A0A0K8R5P4 (Putative zinc-binding protein of the histidine triad hit family), Ixodes ricinus

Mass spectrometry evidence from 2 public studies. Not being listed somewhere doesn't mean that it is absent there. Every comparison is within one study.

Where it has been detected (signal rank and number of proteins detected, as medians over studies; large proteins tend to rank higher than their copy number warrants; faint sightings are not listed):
* midgut	no. 320 of 940 (2 studies, 250 to 380)

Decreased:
* two days of feeding vs unfed [midgut of Ixodes ricinus nymphs]: 2.2x (n=3)
* fully fed vs unfed [midgut of Ixodes ricinus nymphs]: quantified only in unfed (n=3)
* 3 days of feeding vs unfed [midgut of adult female Ixodes ricinus ticks]: 2.5x (n=3)
* 5 days of feeding vs unfed [midgut of adult female Ixodes ricinus ticks]: 3.5x (n=3)
* 6 days after detachment vs unfed [midgut of adult female Ixodes ricinus ticks]: 1.7x (n=3)